**Oryza sativa LOC_Os03g10120 COP9 signalosome complex subunit 4**

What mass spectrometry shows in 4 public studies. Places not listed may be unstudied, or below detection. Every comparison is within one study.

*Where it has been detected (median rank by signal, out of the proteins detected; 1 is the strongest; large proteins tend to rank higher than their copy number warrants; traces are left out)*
leaf (Oryza sativa with Magnaporthe oryzae)	rank 410 of 1600 (1 study)
anther	rank 560 of 1700 (1 study)
leaf	rank 1400 of 4500 (2 studies, 1300 to 1600)
shoot (Oryza sativa with Rhizoctonia solani)	rank 1600 of 4300 (1 study)
shoot	rank 1600 of 4300 (1 study)